**Klotho (Kl) in Rattus norvegicus**

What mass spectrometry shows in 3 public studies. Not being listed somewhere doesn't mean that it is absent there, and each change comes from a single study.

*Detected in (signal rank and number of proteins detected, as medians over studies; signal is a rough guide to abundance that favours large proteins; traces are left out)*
• urine: rank 900 of 1900 (1 study)
• kidney tubules: rank 3200 of 5900 (1 study)
• kidney: rank 4200 of 7600 (2 studies, 3900 to 4500)

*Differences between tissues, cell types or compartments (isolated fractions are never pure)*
• tubules vs glomeruli, after ex vivo perifusion — Rattus norvegicus — 2.8-fold higher (n=3)